LOC100191681 – 60S ribosomal protein L2 in Zea mays [B4F9R4]

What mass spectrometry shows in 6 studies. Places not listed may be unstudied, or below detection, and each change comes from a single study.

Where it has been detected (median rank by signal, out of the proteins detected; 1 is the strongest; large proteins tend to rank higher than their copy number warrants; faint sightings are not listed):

- root | no. 180 of 1000 (3 studies, 42 to 380)
- root (Zea mays with Herbaspirillum seropedicae) | no. 200 of 1000 (1 study)
- leaf | no. 260 of 1500 (3 studies, 150 to 330)
- embryo | no. 780 of 1700 (1 study)

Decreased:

- leaves of drought-sensitive popcorn inbred line L61 (Zea mays var. everta) | water stress vs well-watered | 3.5× (n=3)
- leaves of popcorn inbred line P2 (high nitrogen use efficiency) at V6 stage | low nitrogen (10% N) vs high nitrogen (100% N) | 1.8× (n=3)
- leaves of popcorn inbred line L80 (low nitrogen use efficiency) at V6 stage | low nitrogen (10% N) vs high nitrogen (100% N) | 1.6× (n=3)